**Vitis vinifera VIT_17s0000g01240, Gamma carbonic anhydrase-like 2, mitochondrial**

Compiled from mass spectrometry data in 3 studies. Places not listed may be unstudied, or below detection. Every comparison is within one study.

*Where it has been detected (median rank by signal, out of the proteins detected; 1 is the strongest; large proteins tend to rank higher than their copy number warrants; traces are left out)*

* leaf petiole (Vitis vinifera with Grapevine red blotch virus) — #650 of 4000 (1 study)
* leaf petiole — #670 of 3900 (1 study)
* leaf — #610 of 2900 (1 study)
* leaf (Vitis vinifera with Grapevine red blotch virus) — #700 of 3000 (1 study)
* berry skin (Vitis vinifera with Vitis labrusca) — #440 of 820 (1 study)
* young leaf — #760 of 2400 (1 study)
* berry mesocarp — #580 of 1400 (1 study)
* berry skin (Vitis vinifera with Vitis berlandieri with Vitis riparia) — #520 of 1000 (1 study)
* berry skin — #570 of 1000 (1 study)
* young leaf (Vitis vinifera with Grapevine red blotch virus) — #980 of 2400 (1 study)